== KDELR2 ER lumen protein-retaining receptor 2 in Homo sapiens ==

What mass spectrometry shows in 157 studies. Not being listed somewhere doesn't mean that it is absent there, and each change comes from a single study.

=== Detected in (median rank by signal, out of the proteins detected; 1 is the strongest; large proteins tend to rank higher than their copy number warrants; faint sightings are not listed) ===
* thoracic aorta | no. 60 of 6800 (1 study)
* hepatic stellate cells | no. 210 of 6400 (1 study)
* liver sinusoidal endothelial cells | no. 720 of 6800 (1 study)
* iPSC-derived endothelial cells | no. 760 of 6700 (1 study)
* HFF-1 cells (Homo sapiens with Monkeypox virus) | no. 690 of 3000 (1 study)
* LGG275 astrocytoma cells | no. 960 of 5300 (1 study)
* HepaRG cells | no. 640 of 2400 (1 study)
* adipose-derived stem cells | no. 780 of 3100 (1 study)
* ACH-3P cells | no. 730 of 2600 (1 study)
* 1411H cells | no. 720 of 2100 (1 study)
* Caco-2 cells | no. 830 of 2700 (2 studies, 750 to 900)
* PC-3 cells | no. 1000 of 3900 (3 studies, 690 to 2500)
* mesenchymal stem cells | no. 950 of 3000 (2 studies, 580 to 1300)
* primary hepatocytes | no. 730 of 1700 (1 study)
* hepatocyte spheroids | no. 1100 of 3100 (1 study)
* HFF cells infected with parasites (Toxoplasma gondii with Homo sapiens) | no. 1200 of 4000 (1 study)
* WI-38 cells | no. 1100 of 2500 (1 study)
* A549-ACE2 cells | no. 1700 of 5100 (1 study)
* A549 cells (Homo sapiens with Influenza B virus) | no. 1800 of 5300 (1 study)
* Calu-3 cells (Homo sapiens with Severe acute respiratory syndrome coronavirus 2) | no. 1900 of 5800 (2 studies, 670 to 3100)
* QH cells | no. 1500 of 3500 (1 study)
* skin fibroblasts | no. 1700 of 4500 (3 studies, 1500 to 3400)
* RT-112 cells | no. 1300 of 2600 (1 study)
* A549 cells (Homo sapiens with Influenza A virus) | no. 2200 of 7300 (2 studies, 1800 to 2600)
* A549-ACE2 cells (Homo sapiens with Severe acute respiratory syndrome coronavirus 2) | no. 1900 of 5200 (1 study)
* SK-N-BE(2) cells | no. 2300 of 7600 (1 study)
* sperm | no. 2100 of 5300 (2 studies, 940 to 3200)
* ABC-1 cells | no. 1700 of 3300 (1 study)
* H441 cells | no. 2500 of 7600 (1 study)
* VM-Cub-1 cells | no. 1500 of 2400 (1 study)
* glioblastoma cells | no. 2500 of 6700 (2 studies, 1500 to 3500)
* dermal lymphatic endothelial cells | no. 2100 of 4600 (1 study)
* HUVEC | no. 2800 of 7700 (2 studies, 1700 to 3900)
* RERF-LC-KJ cells | no. 1800 of 3300 (1 study)
* cortical organoids | no. 1900 of 3400 (1 study)
* cultured adipocytes | no. 2500 of 6000 (1 study)
* HBLAK cells | no. 1600 of 2400 (1 study)
* OE33 cells | no. 2000 of 3700 (1 study)
* monocytes | no. 1800 of 2800 (1 study)
* BJ fibroblasts | no. 1700 of 2500 (1 study)
* MV4-11 cells | no. 3100 of 8400 (2 studies, 1500 to 4600)
* dermal fibroblasts | no. 2500 of 5300 (4 studies, 550 to 3000)
* monocytes (Homo sapiens with Zika virus) | no. 1800 of 2800 (1 study)
* exocrine pancreas | no. 2800 of 6700 (1 study)
* MCF-7 cells | no. 2900 of 7100 (4 studies, 1100 to 5400)
* iPSC-derived astrocytes (Homo sapiens with JC polyomavirus) | no. 3000 of 7600 (1 study)
* Ishikawa cells | no. 2100 of 3900 (1 study)
* RPE1 cells | no. 1900 of 3000 (1 study)
* skeletal muscle myotubes | no. 2100 of 3400 (2 studies, 1700 to 2400)
* MDA-MB-231 cells | no. 3200 of 8200 (4 studies, 1800 to 6000)
* Tig120 fibroblasts | no. 2100 of 3500 (1 study)
* HFF-1 cells | no. 2300 of 4000 (3 studies, 610 to 3900)
* bone marrow mesenchymal progenitor cells | no. 2100 of 3500 (1 study)
* liver | no. 2700 of 5600 (5 studies, 1800 to 4400)
* BxPC-3 cells | no. 2100 of 3400 (1 study)
* U2OS cells | no. 2500 of 4700 (4 studies, 1500 to 3000)
* blood neutrophils | no. 2200 of 3700 (2 studies, 1600 to 2800)
* PSN1 cells | no. 3500 of 8900 (1 study)
* OCI-AML3 cells | no. 2400 of 4100 (1 study)
* VCaP cells | no. 3200 of 7100 (1 study)
* Huh7 cells | no. 3200 of 6900 (3 studies, 1300 to 3800)
* HEK293T cells | no. 3300 of 7200 (7 studies, 680 to 6200)
* meibomian gland carcinoma cells | no. 2400 of 3800 (1 study)
* Jurkat cells | no. 3500 of 8300 (2 studies, 2400 to 4600)
* coronary artery endothelial cells | no. 2700 of 4800 (1 study)
* LS174T cells | no. 3000 of 6000 (1 study)
* kidney tubular epithelial cells | no. 3800 of 9200 (1 study)
* CD4+ T cells | no. 3500 of 7700 (1 study)
* LNCaP cells | no. 3100 of 6000 (3 studies, 1600 to 4000)
* NT2-D1 cells | no. 2800 of 4800 (1 study)
* IMR-90 cells | no. 3500 of 7500 (1 study)
* pancreatic islets | no. 3400 of 6900 (1 study)
* iPSC-derived myoblasts | no. 3200 of 5700 (1 study)
* Huh7 cells (Homo sapiens with MERS coronavirus) | no. 3500 of 6900 (1 study)
* cardiac fibroblasts | no. 2700 of 3900 (1 study)
* pancreatic duct-like organoids | no. 2800 of 4200 (1 study)
* HT-29 cells | no. 4300 of 9100 (3 studies, 380 to 4300)
* myocardium | no. 3500 of 6000 (1 study)
* anterior lens capsule | no. 3400 of 5500 (1 study)
* U-937 cells | no. 3500 of 5800 (1 study)
* SD-1 cells | no. 3500 of 5700 (1 study)
* exocrine pancreas parenchyma | no. 3600 of 5900 (1 study)
* BE(2)-C cells | no. 4100 of 7400 (1 study)
* KM12 cells | no. 3900 of 6700 (1 study)
* DU145 cells | no. 3700 of 6000 (1 study)
* MM6 cells | no. 3700 of 5900 (1 study)
* SW1463 cells | no. 4500 of 8600 (1 study)
* PANC-1 cells | no. 4500 of 8600 (1 study)
* HT-1080 cells | no. 4600 of 8900 (1 study)
* A375 cells | no. 3900 of 6100 (3 studies, 820 to 4200)
* MIA PaCa-2 cells | no. 4600 of 8600 (1 study)
* MM1 cells | no. 3800 of 5900 (1 study)
* HCT116 cells | no. 3800 of 5800 (4 studies, 730 to 5000)
* ovarian tumor | no. 4700 of 8900 (1 study)
* colorectal cancer organoids | no. 4000 of 6200 (1 study)
* tumor pericytes | no. 3800 of 5600 (1 study)
* LM2 cells | no. 4300 of 7100 (1 study)
* SH-SY5Y cells | no. 5000 of 9500 (2 studies, 4900 to 5100)
* BT-549 cells | no. 4300 of 7000 (1 study)
* A549 cells (Homo sapiens with Human adenovirus C serotype 5) | no. 3900 of 5600 (1 study)
* MCF10A cells | no. 4800 of 8400 (2 studies, 4600 to 5100)
* UT-7 cells | no. 4100 of 5900 (1 study)
* SaOS-2 cells | no. 4500 of 7000 (1 study)
* trophectoderm-like cells | no. 6000 of 8600 (1 study)

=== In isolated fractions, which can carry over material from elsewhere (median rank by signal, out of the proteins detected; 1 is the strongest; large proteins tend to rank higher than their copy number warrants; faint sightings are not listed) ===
* dermal fibroblasts, extracellular matrix | no. 100 of 1400 (1 study)
* Kelly cells, plasma membrane | no. 180 of 3400 (1 study)
* NBL-S cells, plasma membrane | no. 410 of 4800 (1 study)
* IMR-5 cells, plasma membrane | no. 390 of 4500 (1 study)
* Caco-2 cells, membranes | no. 320 of 2600 (1 study)
* NGP cells, plasma membrane | no. 480 of 5500 (1 study)
* SH-SY5Y cells, plasma membrane | no. 440 of 4600 (1 study)
* U2OS cells, mitochondrial membranes | no. 410 of 3600 (1 study)
* PNT2 cells, membranes | no. 420 of 3000 (1 study)
* lung, extracellular vesicles | no. 340 of 1800 (1 study)
* NLF cells, plasma membrane | no. 550 of 4300 (1 study)
* SK-N-BE(2)-C cells, plasma membrane | no. 590 of 4900 (1 study)
* MIA PaCa-2 cells, cell surface | no. 340 of 1300 (1 study)
* SK-BR-3 cells, membranes | no. 460 of 2500 (1 study)
* HT-1197 cells, amyloid fraction | no. 360 of 1500 (1 study)
* fibroblasts, mitochondria-enriched membranes | no. 540 of 3100 (1 study)
* SK-N-AS cells, plasma membrane | no. 700 of 4400 (1 study)
* SHEP21N cells, membranes | no. 600 of 3200 (1 study)
* ascites, extracellular vesicles | no. 600 of 2900 (1 study)
* NB-EBC1 cells, plasma membrane | no. 820 of 5000 (1 study)
* HEK293T cells, mitochondria | no. 700 of 2900 (1 study)
* vascular smooth muscle cells, extracellular vesicles | no. 960 of 3900 (1 study)
* U2OS cells, mitochondria-enriched membranes | no. 980 of 3900 (1 study)
* neuroblastoma xenograft, plasma membrane | no. 930 of 3300 (1 study)
* HCT116 cells, nucleus | no. 1100 of 4700 (1 study)
* HEK293F cells, microsomes | no. 1000 of 3500 (1 study)

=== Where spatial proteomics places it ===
* endoplasmic reticulum | liver
* golgi apparatus | SGBS adipocytes

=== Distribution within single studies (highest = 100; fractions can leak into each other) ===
* hepatic stellate cells 100, hepatocytes 32, liver sinusoidal endothelial cells 21, Kupffer cells 19
* G-361 cells 100, RPMI-7951 cells 92, SK-MEL-3 cells 85, SK-MEL-1 cells 37, down to SH-4 cells 28
* iPSC-derived endothelial cells 100, HUVEC 34, induced pluripotent stem cells 14

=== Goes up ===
* human 22Rv1 prostate cancer cells vs human RWPE-1 benign prostate epithelial cells | 22Rv1 prostate cancer cells vs benign RWPE-1 cells, both in MEM | 2.2x (n=3)
* normal human dermal fibroblasts cultured in vitro | conversion into adipocyte-like cells vs non-converted fibroblasts | 2.5x (n=6)
* microdissected parenchymal regions of pancreas from pancreatic ductal adenocarcinoma patients | neoplastic parenchyma vs histologically healthy acinar parenchyma | 2x (n=9)
* human Huh7 hepatoma cells | 10 mM FAC with copper vs 10 mM FAC alone | 2.2x (n=4)
* NP-40-insoluble fraction of human IMR90 lung fibroblasts | replicative senescent vs proliferative | 1.7x (n=4)
* human iPSC-derived cells carrying doxycycline-inducible NGN2, cultured feeder-free | day 7 of neuronal induction vs undifferentiated iPSCs | 1.9x (n=3)
* human iPSC-derived cells carrying doxycycline-inducible NGN2, cultured feeder-free | day 14 of neuronal induction vs undifferentiated iPSCs | 2.4x (n=3)
* human iPSC-derived endothelial cells vs human induced pluripotent stem cells | iPSC-derived endothelial cells (day 21) vs undifferentiated iPSCs | 7.5x (n=3)
* human induced pluripotent stem cells differentiated into keratinocytes in culture | day 17 of differentiation vs day 0 | 2.3x (n=5)
* human LNCaP cells grown in charcoal-stripped serum medium | 10 nM R1881 vs ethanol vehicle | 5.3x (n=3)
* human LNCaP cells | compound T (48 h) vs DMSO | 1.9x (n=3)
* human MDA-MB-231 breast cancer cells | PLXNB2 siRNA knockdown vs control siRNA, both as clusters | 1.8x (n=3)
* human PANC-1 pancreatic cancer cells | RMC-7977 (168 h) vs DMSO | 1.9x (n=3)
* human PaTu-8902 pancreatic cancer cells | 5 uM brequinar (7 days) vs DMSO | 1.3x (n=3)
* human PC3 prostate cancer cells vs human RWPE-1 benign prostate epithelial cells | PC3 prostate cancer cells vs benign RWPE-1 cells, both in MEM | 2x (n=3)
* in vitro differentiated human SGBS adipocytes | 10 µM TBBPA vs DMSO (8 days) | 2.4x (n=4)
* full-thickness skin biopsies from leg wounds of healthy older adults | 7 days after wounding vs 1 day after wounding | 1.4x (n=14)
* human THP-1 macrophages | OPE mixture 1:20,000 vs vehicle | 2.2x (n=3)
* human U-2 OS osteosarcoma cells | IFN-γ (24 h) vs untreated control at 24 h | 3.9x (n=3)
* human UM-Chor1 chordoma cells expressing Cas9 | TBXT-inhibiting DARPin D4 vs control DARPin E3_5, both with non-targeting sgRNA | 2.1x (n=3)

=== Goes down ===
* human AC16 cardiomyocyte cell line cells | shRPL3 with RPL3L expression vs parental RPL3-expressing cells, both with doxycycline for 8 days | 1.6x (n=3)
* mitochondria isolated from human HEK293T cells | CRISTA (SMIM26) knockout vs scramble control | 1.9x (n=4)
* human HL-60 clone 15 cells | sodium butyrate (0.5 mM, 5 days) vs undifferentiated | 2.2x (n=4)
* human HL-60 clone 15 cells | sodium butyrate plus IL-5 (5 days) vs undifferentiated | 1.9x (n=4)
* human HT-29 colorectal adenocarcinoma cells | 25 µM mitragynine (24 h) vs DMSO vehicle | 3.3x (n=5)
* human HT-29 colorectal adenocarcinoma cells | 50 µM mitragynine (24 h) vs DMSO vehicle | 2.1x (n=5)
* human Huh7 hepatoma cells | 10 mM FAC vs untreated | 1.7x (n=4)
* human iPSC-derived microglia-like cells | 1000 nM PTN vs untreated | 1.5x (n=4)
* human UM-Chor1 chordoma cells expressing Cas9 | TBXT-inhibiting DARPin D4 vs control DARPin E3_5, both with IGFBP3 knockout | 2x (n=3)

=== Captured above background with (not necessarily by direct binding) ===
* neutravidin pull-downs of clicked probe-labeled proteins from human epithelial cancer cells | x-alk-IAA probe with UV vs DMSO vehicle | 15x (n=4)
* neutravidin pull-downs of clicked probe-labeled proteins from human epithelial cancer cells | x-alk-IAA probe with UV vs without UV | 11x (n=4)
* streptavidin pull-downs of BioID-labelled proteins from human Flp-In T-REx 293 cells | PIH1D1 BioID vs EGFP BioID, with FBS | 3.9x (n=3)
* streptavidin pull-downs of BioID-labelled proteins from human Flp-In T-REx 293 cells | RPAP3 BioID vs EGFP BioID, with FBS | 3.6x (n=3)
* tagged-bait pull-downs from human Flp-In T-REx 293 cells | ADAR1 p110 EAA mutant bait vs GFP control bait, no interferon | quantified only in p110 EAA untreated (n=3)
* anti-GFP pull-downs from human HEK293 cells | GFP-NRBP1 pull-down vs wild-type cells (no GFP), both treated with 0.5 M sorbitol for 30 min | 2.4x (n=5, technical repeats)
* pull-downs with recombinant AMP-Rlig1 from lysates of human HEK293 Rlig1-knockout cells vs pull-downs with beads alone from lysates of human HEK293 Rlig1-knockout cells | AMP-Rlig1 pull-down vs bead control, unstressed cells | quantified only in AMP-Rlig1 (n=3)
* pull-downs with recombinant K57A-Rlig1 from lysates of human HEK293 Rlig1-knockout cells vs pull-downs with beads alone from lysates of human HEK293 Rlig1-knockout cells | K57A-Rlig1 pull-down vs bead control, unstressed cells | quantified only in K57A-Rlig1 (n=3)
* anti-FLAG pull-downs from human HEK293T cells | FLAG-SCRIB pull-down vs control pull-down | 4.7x (n=9)
* lysosome immunoprecipitations from human 293T cells expressing tagged TMEM192 | TMEM192-3xHA vs TMEM192-2xFLAG IP, in TECPR2 mutant cells | 11x (n=4)
* GFP-Trap pull-downs from human HEK293T cells transiently expressing split-Venus constructs | ARL6IP1 homodimer (V1-ARL6IP1/V2-ARL6IP1) pull-down vs Venus control | 2.2x (n=3)
* GFP-Trap pull-downs from human HEK293T cells transiently expressing split-Venus constructs | ARL6IP1-FAM134B heterodimer (V1-ARL6IP1/V2-FAM134B) pull-down vs Venus control | 4.5x (n=3)
* anti-GFP pull-downs from human HEK293T cells transiently expressing split-Venus fragments | FAM134C homodimer pull-down vs Venus fragments alone | 14x (n=3)
* anti-GFP BiCAP pull-downs from human HEK293T cells co-expressing V1 and V2 constructs | FAM134B BiCAP pull-down vs control vector pull-down | 3.7x (n=3)
* anti-GFP BiCAP pull-downs from human HEK293T cells co-expressing V1 and V2 constructs | FAM134B BiCAP pull-down vs control vector pull-down, both with Torin 1 | 4.7x (n=3)
* anti-GFP pull-downs from human U2OS cells | GFP-FAM134B pull-down vs GFP alone | quantified only in FAM134B DMSO (n=3)
* streptavidin pull-downs of biotinylated proteins from human U87-MG cells expressing doxycycline-induced MX2 constructs with TurboID | MX2-TurboID fusion vs TurboID released from MX2 (T2A control), both infected with HSV-1 | 4.7x (n=4)

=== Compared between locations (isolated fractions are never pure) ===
* Homo sapiens CD4+ T cells | membrane/organelle fraction vs cytosol, resting cells | 4.6x higher (n=3)
* Homo sapiens | hepatic stellate cells vs hepatocytes | 2.9x higher (n=3)
* Homo sapiens | HUVECs vs iPSCs | 2.4x higher (n=3)